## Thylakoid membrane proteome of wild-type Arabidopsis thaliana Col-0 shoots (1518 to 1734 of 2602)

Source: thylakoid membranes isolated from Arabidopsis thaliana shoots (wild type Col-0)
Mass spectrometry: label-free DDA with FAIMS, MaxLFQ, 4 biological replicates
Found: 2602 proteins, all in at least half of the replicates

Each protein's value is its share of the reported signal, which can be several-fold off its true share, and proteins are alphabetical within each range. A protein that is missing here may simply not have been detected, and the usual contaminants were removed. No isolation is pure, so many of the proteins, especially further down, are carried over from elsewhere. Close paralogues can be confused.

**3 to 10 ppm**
AAE7 – Acetate/butyrate--CoA ligase AAE7, peroxisomal [Q8VZF1] — usual location: peroxisome
ABC4 – 2-carboxy-1,4-naphthoquinone phytyltransferase, chloroplastic [Q0WUA3] — usual location: plastid and chloroplast
ABCB19 – ABC transporter B family member 19 [Q9LJX0] — usual location: cell membrane
ABCF4 – ABC transporter F family member 4 [Q9M1H3]
ABCI6 – ABC transporter I family member 6, chloroplastic [Q9CAF5] — usual location: plastid and chloroplast
ABCI7 – Protein ABCI7, chloroplastic [Q9LQK7] — usual location: plastid and chloroplast
ABCI8 – Iron-sulfur cluster assembly SufBD family protein ABCI8, chloroplastic [Q9ZS97] — usual location: plastid and chloroplast
ACP1 – Acyl carrier protein 1, chloroplastic [P11829] — usual location: plastid and chloroplast
ACS – Acetyl-coenzyme A synthetase, chloroplastic/glyoxysomal [B9DGD6] — usual location: plastid and chloroplast
ACX4 – Acyl-coenzyme A oxidase 4, peroxisomal [Q96329] — usual location: glyoxysome and peroxisome
ADF3 – Actin-depolymerizing factor 3 [Q9ZSK4] — usual location: cytoplasm and cytoskeleton
AK1 – Aspartokinase 1, chloroplastic [Q9LYU8] — usual location: plastid and chloroplast
ALDH5F1 – Succinate-semialdehyde dehydrogenase, mitochondrial [Q9SAK4] — usual location: mitochondrion
ALPHAC-AD – AP-2 complex subunit alpha-2 [Q8LPK4] — usual location: membrane and coated pit
AOC4 – Allene oxide cyclase 4, chloroplastic [Q93ZC5] — usual location: plastid and chloroplast
AP4M – AP-4 complex subunit mu [Q9SB50] — usual location: Golgi and membrane
APY2 – Apyrase 2 [Q9SPM5] — usual location: Golgi and membrane
ARL8B – ADP-ribosylation factor-like protein 8b [Q93Y31] — usual location: late endosome membrane and lysosome
ARP4 – Actin-related protein 4 [Q84M92] — usual location: nucleus and cytoplasm
AT14A – Protein of unknown function (DUF677) [AT3G28290.1]
At1g10590 – Nucleic acid-binding, OB-fold-like protein [AT1G10590]
At1g22630 – unknown protein [AT1G22630]
At1g33270 – Acyl transferase/acyl hydrolase/lysophospholipase superfamily protein [AT1G33270]
At1g44835 – YbaK/aminoacyl-tRNA synthetase-associated domain [AT1G44835]
At1g52670 – Single hybrid motif superfamily protein [AT1G52670]
At1g60710 – Probable aldo-keto reductase 4 [Q93ZN2]
At1g62020 – Coatomer subunit alpha-1 [Q94A40] — usual location: cytoplasm and Golgi
At1g62780 – unknown protein [AT1G62780]
At1g65270 – unknown protein [AT1G65270]
At1g74260 – Probable phosphoribosylformylglycinamidine synthase, chloroplastic/mitochondrial [Q9M8D3] — usual location: plastid and chloroplast
AT2G04280.1 – unknown protein
At2g04360 – unknown protein [AT2G04360]
At2g05830 – Methylthioribose-1-phosphate isomerase [Q9ZUG4] — usual location: cytoplasm and nucleus
At2g21385 – unknown protein [AT2G21385]
At2g24420 – DNA repair ATPase-related [AT2G24420]
At2g34040 – Apoptosis inhibitory protein 5 (API5) [AT2G34040]
At2g35260 – unknown protein [AT2G35260]
At2g35800 – mitochondrial substrate carrier family protein [AT2G35800]
At2g37240 – Thioredoxin-like protein AAED1, chloroplastic [Q9ZUU2] — usual location: plastid and chloroplast
At2g40730 – Protein kinase family protein with ARM repeat domain [AT2G40730]
At2g43945 – unknown protein [AT2G43945]
At3g02200 – Proteasome component (PCI) domain protein [AT3G02200]
At3g02900 – unknown protein [AT3G02900]
At3g03070 – NADH dehydrogenase [ubiquinone] iron-sulfur protein 6, mitochondrial [Q9M9M6] — usual location: mitochondrion
At3g10530 – Transducin/WD40 repeat-like superfamily protein [AT3G10530]
At3g12390 – Nascent polypeptide-associated complex subunit alpha-like protein 1 [Q9LHG9]
At3g15090 – GroES-like zinc-binding alcohol dehydrogenase family protein [AT3G15090]
At3g17020 – Adenine nucleotide alpha hydrolases-like superfamily protein [AT3G17020]
At3g21140 – Pyridoxamine 5'-phosphate oxidase family protein [AT3G21140]
At3g44330 – INVOLVED IN: protein processing [AT3G44330]
At3g53560 – Tetratricopeptide repeat (TPR)-like superfamily protein [AT3G53560]
At3g54760 – dentin sialophosphoprotein-related [AT3G54760]
At3g57890 – Tubulin binding cofactor C domain-containing protein [AT3G57890]
At3g62360 – Carbohydrate-binding-like fold [AT3G62360]
At4g01037 – Protein WHAT'S THIS FACTOR 1 homolog, chloroplastic [A0MFS5] — usual location: plastid and chloroplast
At4g01883 – Polyketide cyclase / dehydrase and lipid transport protein [AT4G01883]
At4g12340 – copper ion binding [AT4G12340]
At4g13550 – triglyceride lipases [AT4G13550]
At4g28440 – Uncharacterized protein At4g28440 [O49453]
At4g31210 – DNA topoisomerase, type IA, core [AT4G31210]
At5g01750 – Protein LURP-one-related 15 [Q9LZX1]
At5g02050 – Mitochondrial glycoprotein family protein [AT5G02050]
At5g06220 – LETM1-like protein [AT5G06220]
At5g07340 – Calnexin homolog 2 [Q38798] — usual location: endoplasmic reticulum
At5g10920 – Argininosuccinate lyase, chloroplastic [Q9LEU8] — usual location: plastid and chloroplast
AT5G11170.1 – DEAD/DEAH box RNA helicase family protein
At5g14260 – Rubisco methyltransferase family protein [AT5G14260]
At5g19500 – Tryptophan/tyrosine permease [AT5G19500]
At5g39570 – Uncharacterized protein At5g39570 [Q9FKA5]
AT5G42150.1 – Glutathione S-transferase family protein
AT5G44000 – Glutathione S-transferase family protein
AT5G52030.2 – TraB family protein
At5g58770 – Dehydrodolichyl diphosphate synthase 2 [Q56Y11]
ATPK3 – serine/threonine protein kinase 3 [AT5G08160]
AVPL1 – Pyrophosphate-energized membrane proton pump 2 [Q56ZN6] — usual location: Golgi
BETAA-AD – Beta-adaptin-like protein A [Q9LDK9] — usual location: Golgi and cytoplasmic vesicle
BOLA4 – Protein BOLA4, chloroplastic/mitochondrial [Q9LF68] — usual location: plastid and chloroplast
BRR2A – DExH-box ATP-dependent RNA helicase DExH12 [Q9SYP1] — usual location: nucleus
CAND1 – Cullin-associated NEDD8-dissociated protein 1 [Q8L5Y6]
CBSCBSPB3 – CBS domain-containing protein CBSCBSPB3 [Q9LF97] — usual location: membrane
CCT3 – T-complex protein 1 subunit gamma [Q84WV1] — usual location: cytoplasm
CDKA-1 – Cyclin-dependent kinase A-1 [P24100] — usual location: cytoplasm and nucleus
CHLI2 – Magnesium-chelatase subunit ChlI-2, chloroplastic [Q5XF33] — usual location: plastid and chloroplast
CHR11 – ISWI chromatin-remodeling complex ATPase CHR11 [Q8RWY3] — usual location: nucleus
CHUP1 – Protein CHUP1, chloroplastic [Q9LI74] — usual location: plastid and chloroplast
CIP1 – COP1-interactive protein 1 [F4JZY1] — usual location: cell membrane and cytoplasm
CIPK26 – CBL-interacting serine/threonine-protein kinase 26 [Q84VQ3] — usual location: cell membrane
CLMP1 – Protein CLMP1 [O48802] — usual location: cytoplasm
CLPP6 – ATP-dependent Clp protease proteolytic subunit 6, chloroplastic [Q9SAA2] — usual location: plastid and chloroplast
CML13 – Probable calcium-binding protein CML13 [Q94AZ4]
COG0212 – 5-formyltetrahydrofolate cyclo-ligase-like protein COG0212 [Q9SRE0] — usual location: plastid and chloroplast
CPX1 – Coproporphyrinogen-III oxidase 1, chloroplastic [Q9LR75] — usual location: plastid and chloroplast
CS26 – S-sulfo-L-cysteine synthase (O-acetyl-L-serine-dependent), chloroplastic [O22682] — usual location: plastid and chloroplast
CSY2 – Citrate synthase 2, peroxisomal [Q9LXS6] — usual location: peroxisome
CYP20-1 – Peptidyl-prolyl cis-trans isomerase CYP20-1 [Q9SP02] — usual location: endoplasmic reticulum and secreted
CYP98A3 – Cytochrome P450 98A3 [O22203] — usual location: membrane
CYTC-1 – Cytochrome c-1 [O23138] — usual location: mitochondrion
DEGP2 – Protease Do-like 2, chloroplastic [O82261] — usual location: plastid and chloroplast
DHAD – Dihydroxy-acid dehydratase, chloroplastic [Q9LIR4] — usual location: plastid and chloroplast
DRP1C – Phragmoplastin DRP1C [Q8LF21] — usual location: cytoplasm and cytoskeleton
DSP4 – Phosphoglucan phosphatase DSP4, chloroplastic [Q9FEB5] — usual location: plastid and chloroplast
ECA4 – Calcium-transporting ATPase 4, endoplasmic reticulum-type [Q9XES1] — usual location: membrane
ECHIA – Probable enoyl-CoA hydratase 1, peroxisomal [Q6NL24] — usual location: peroxisome
EMB2360 – Glutathione reductase, chloroplastic [P42770] — usual location: plastid and chloroplast
ENODL2 – Early nodulin-like protein 2 [Q9T076] — usual location: cell membrane
ERD3 – Probable methyltransferase PMT21 [Q94II3] — usual location: endoplasmic reticulum
ERDJ3B – DnaJ protein ERDJ3B [Q9LZK5] — usual location: endoplasmic reticulum
FMT – Clustered mitochondria protein [F4J5S1] — usual location: cytoplasm
FOLD4 – Bifunctional protein FolD 4, chloroplastic [O65271] — usual location: plastid and chloroplast
FTSHI2 – Probable inactive ATP-dependent zinc metalloprotease FTSHI 2, chloroplastic [A8MPR5] — usual location: plastid and chloroplast
FTSHI3 – Probable inactive ATP-dependent zinc metalloprotease FTSHI 3, chloroplastic [Q9M895] — usual location: plastid and chloroplast
FTSHI4 – Probable inactive ATP-dependent zinc metalloprotease FTSHI 4, chloroplastic [F4KF14] — usual location: plastid and chloroplast
FTSZ2-2 – Cell division protein FtsZ homolog 2-2, chloroplastic [Q9LXJ0] — usual location: plastid and chloroplast
GAE1 – UDP-glucuronate 4-epimerase 1 [Q9M0B6] — usual location: Golgi
GB210 – Nuclear pore complex protein GP210 [F4KHD8] — usual location: nucleus and nuclear pore complex
GDI2 – Guanosine nucleotide diphosphate dissociation inhibitor 2 [O24653]
GGR – Heterodimeric geranylgeranyl pyrophosphate synthase small subunit, chloroplastic [Q39108] — usual location: plastid and chloroplast
GLDH – L-galactono-1,4-lactone dehydrogenase, mitochondrial [Q9SU56] — usual location: mitochondrion
GLT1 – Glutamate synthase 1 [NADH], chloroplastic [Q9LV03] — usual location: plastid and chloroplast
GPAT4 – Glycerol-3-phosphate 2-O-acyltransferase 4 [Q9LMM0] — usual location: membrane
GPL1 – GLABROUS1 enhancer-binding protein-like 1 [Q8VYD2] — usual location: nucleus
GRF7 – 14-3-3-like protein GF14 nu [Q96300] — usual location: nucleus and cytoplasm
GUN4 – Tetrapyrrole-binding protein, chloroplastic [Q9LX31] — usual location: plastid and chloroplast
HCF107 – Protein high chlorophyll fluorescent 107 [Q8RWG2] — usual location: plastid and chloroplast
HDT3 – Histone deacetylase HDT3 [Q9LZR5] — usual location: nucleus and nucleolus
HIR3 – Hypersensitive-induced response protein 3 [Q9SRH6] — usual location: cell membrane
HMGB5 – High mobility group B protein 5 [O49597] — usual location: nucleus
HO2 – Probable inactive heme oxygenase 2, chloroplastic [O48722] — usual location: plastid and chloroplast
HSK – Homoserine kinase [Q8L7R2] — usual location: plastid and chloroplast
HSP70-15 – Heat shock 70 kDa protein 15 [F4HQD4] — usual location: cytoplasm and nucleus
HSP90-1 – Heat shock protein 90-1 [P27323] — usual location: cytoplasm
IAR4 – Pyruvate dehydrogenase E1 component subunit alpha-2, mitochondrial [Q8H1Y0] — usual location: mitochondrion
ISPE – 4-diphosphocytidyl-2-C-methyl-D-erythritol kinase, chloroplastic [O81014] — usual location: plastid and chloroplast
ISPH – 4-hydroxy-3-methylbut-2-enyl diphosphate reductase, chloroplastic [Q94B35] — usual location: plastid and chloroplast
KIN14A – Kinesin-like protein KIN-14A [Q9LX99] — usual location: nucleus and cytoplasm
LAP2 – Leucine aminopeptidase 2, chloroplastic [Q944P7] — usual location: plastid and chloroplast
LESV – Protein LIKE EARLY STARVATION, chloroplastic [Q5EAH9] — usual location: plastid and chloroplast
LIP2 – Octanoyltransferase LIP2, mitochondrial [Q9SXP7] — usual location: mitochondrion
LRX3 – Leucine-rich repeat extensin-like protein 3 [Q9T0K5] — usual location: secreted and cell wall
LTP2 – Non-specific lipid-transfer protein 2 [Q9S7I3]
MAP65-1 – 65-kDa microtubule-associated protein 1 [Q9FLP0] — usual location: nucleus and cytoplasm
MGD1 – Monogalactosyldiacylglycerol synthase 1, chloroplastic [O81770] — usual location: plastid and chloroplast
MPA1 – Puromycin-sensitive aminopeptidase [Q8H0S9]
MRF3 – MA3 DOMAIN-CONTAINING TRANSLATION REGULATORY FACTOR 3 [Q8W4Q4] — usual location: nucleus and cytoplasm
MSI4 – WD-40 repeat-containing protein MSI4 [O22607] — usual location: nucleus
MTERF8 – Transcription termination factor MTERF8, chloroplastic [Q9FK23] — usual location: plastid and chloroplast
NAD-ME1 – NAD-dependent malic enzyme 1, mitochondrial [Q9SIU0] — usual location: mitochondrion
NAD-ME2 – NAD-dependent malic enzyme 2, mitochondrial [Q8L7K9] — usual location: mitochondrion
NAI2 – TSA1-like protein [Q9LSB4] — usual location: endoplasmic reticulum
NDK1 – Nucleoside diphosphate kinase 1 [P39207] — usual location: peroxisome and nucleus
NOC2 – Nucleolar complex-associated protein 2 [Q9ZPV5] — usual location: nucleus and nucleolus
P5CSA – Delta-1-pyrroline-5-carboxylate synthase A [P54887]
PAB4 – Polyadenylate-binding protein 4 [O22173] — usual location: cytoplasm and nucleus
PAB8 – Polyadenylate-binding protein 8 [Q9FXA2] — usual location: cytoplasm and nucleus
PAI1 – N-(5'-phosphoribosyl)anthranilate isomerase 1, chloroplastic [Q42440] — usual location: plastid and chloroplast
PAT1 – Anthranilate phosphoribosyltransferase, chloroplastic [Q02166] — usual location: plastid and chloroplast
PEX11E – Peroxisomal membrane protein 11E [Q84JW1] — usual location: peroxisome
PGD1 – 6-phosphogluconate dehydrogenase, decarboxylating 1, chloroplastic [Q9SH69] — usual location: plastid and chloroplast
PGI1 – Glucose-6-phosphate isomerase 1, chloroplastic [Q8H103] — usual location: plastid and chloroplast
PHOS32 – Universal stress protein PHOS32 [Q8VYN9] — usual location: plastid and chloroplast
PLDALPHA1 – Phospholipase D alpha 1 [Q38882] — usual location: cytoplasm and cell membrane
PMI1 – Protein PLASTID MOVEMENT IMPAIRED 1 [Q9C8E6] — usual location: cytoplasm
POLIA – DNA polymerase I A, chloroplastic/mitochondrial [F4I6M1] — usual location: plastid and chloroplast
PP2AA2 – Serine/threonine-protein phosphatase 2A 65 kDa regulatory subunit A beta isoform [Q38950] — usual location: cytoplasm and cytosol
PRS5 – Ribose-phosphate pyrophosphokinase 5, chloroplastic [O64888] — usual location: plastid and chloroplast
PTST – Protein PTST homolog 3, chloroplastic [F4KFB3] — usual location: plastid and chloroplast
PURA – Adenylosuccinate synthetase, chloroplastic [Q96529] — usual location: plastid and chloroplast
PVA11 – Vesicle-associated protein 1-1 [Q8VZ95] — usual location: endoplasmic reticulum and protein storage vacuole membrane
PVA12 – Vesicle-associated protein 1-2 [Q9SHC8] — usual location: endoplasmic reticulum
PYD1 – Dihydropyrimidine dehydrogenase (NADP(+)), chloroplastic [Q9LVI9] — usual location: plastid and chloroplast
PYRD – Dihydroorotate dehydrogenase (quinone), mitochondrial [P32746] — usual location: mitochondrion
QUA3 – Probable pectin methyltransferase QUA3 [Q93W95] — usual location: Golgi
RABA1G – Ras-related protein RABA1g [Q9LK99] — usual location: cell membrane
RABG3C – Ras-related protein RABG3c [Q9LW76] — usual location: cell membrane
RAF1.2 – Rubisco accumulation factor 1.2, chloroplastic [Q9SR19] — usual location: plastid and chloroplast
RH26 – DEAD-box ATP-dependent RNA helicase 26 [Q9FNM7]
RH53 – DEAD-box ATP-dependent RNA helicase 53, mitochondrial [Q9LUW5] — usual location: mitochondrion
RHIP1 – RGS1-HXK1-interacting protein 1 [Q84K90]
RNE – Ribonuclease E/G-like protein, chloroplastic [F4IV66] — usual location: plastid and chloroplast
rpl33 – Large ribosomal subunit protein bL33c [P56796] — usual location: plastid and chloroplast
RPL38A – Large ribosomal subunit protein eL38z/eL38y [O22860]
RPN10 – 26S proteasome non-ATPase regulatory subunit 4 homolog [P55034]
RPN3A – 26S proteasome non-ATPase regulatory subunit 3 homolog A [Q9LNU4]
RPP1A – Large ribosomal subunit protein P1w [Q8LCW9]
RPS27D – Small ribosomal subunit protein eS27w [Q8L953]
RPS2A – Small ribosomal subunit protein uS5z [Q8L8Y0]
RPS7A – Small ribosomal subunit protein eS7z [Q9C514]
RPT2B – 26S proteasome regulatory subunit 4 homolog B [Q9SL67] — usual location: cytoplasm and nucleus
RTNLB5 – Reticulon-like protein B5 [O82352] — usual location: endoplasmic reticulum
SAD2 – Importin beta-like SAD2 [F4IRR2] — usual location: cytoplasm and nucleus
SBT1.8 – Subtilisin-like protease SBT1.8 [Q9ZUF6] — usual location: secreted
SDP6 – Glycerol-3-phosphate dehydrogenase SDP6, mitochondrial [Q9SS48] — usual location: mitochondrion
SEC24A – Protein transport protein SEC24 A [Q9SFU0] — usual location: cytoplasmic vesicle and copii-coated vesicle membrane
SHM2 – Serine hydroxymethyltransferase 2, mitochondrial [Q94C74] — usual location: mitochondrion
SHM3 – Serine hydroxymethyltransferase 3, chloroplastic [Q94JQ3] — usual location: plastid and chloroplast
SLY1 – SEC1 family transport protein SLY1 [Q9SL48]
SMD1B – Small nuclear ribonucleoprotein SmD1b [Q9SY09] — usual location: nucleus and nucleolus
STR16 – Thiosulfate sulfurtransferase 16, chloroplastic [Q39129] — usual location: plastid and chloroplast
SYP22 – Syntaxin-22 [P93654] — usual location: prevacuolar compartment membrane and vacuole
SYT1 – Synaptotagmin-1 [Q9SKR2] — usual location: cell membrane and endosome membrane
TH2 – Bifunctional TH2 protein, mitochondrial [F4KFT7] — usual location: mitochondrion and cytoplasm
THRRS – Threonine--tRNA ligase, mitochondrial 1 [O04630] — usual location: mitochondrion and cytoplasm
TIF3A1 – Eukaryotic translation initiation factor 3 subunit A [Q9LD55] — usual location: cytoplasm
TIF3F1 – Eukaryotic translation initiation factor 3 subunit F [O04202] — usual location: cytoplasm
TIF3H1 – Eukaryotic translation initiation factor 3 subunit H [Q9C5Z2] — usual location: cytoplasm
TIF3I1 – Eukaryotic translation initiation factor 3 subunit I [Q38884] — usual location: cytoplasm
TMN9 – Transmembrane 9 superfamily member 9 [Q9C5N2] — usual location: endosome membrane and Golgi
TOM20-3 – Mitochondrial import receptor subunit TOM20-3 [P82874] — usual location: mitochondrion
TOM20-4 – Mitochondrial import receptor subunit TOM20-4 [P82805] — usual location: mitochondrion
TPS7 – Probable alpha,alpha-trehalose-phosphate synthase [UDP-forming] 7 [Q9LMI0]
UBA1 – Ubiquitin-activating enzyme E1 1 [P93028]
UBC36 – Ubiquitin-conjugating enzyme E2 36 [Q9FZ48]
UEV1C – Ubiquitin-conjugating enzyme E2 variant 1C [Q9SJ44]
VAMP721 – Vesicle-associated membrane protein 721 [Q9ZTW3] — usual location: cell membrane and early endosome membrane
WIN1 – Acetylornithine aminotransferase, chloroplastic/mitochondrial [Q9M8M7] — usual location: plastid and chloroplast
WLIM2B – LIM domain-containing protein WLIM2b [Q9M047] — usual location: cytoplasm and cytoskeleton
YKT61 – VAMP-like protein YKT61 [Q9ZRD6] — usual location: cell membrane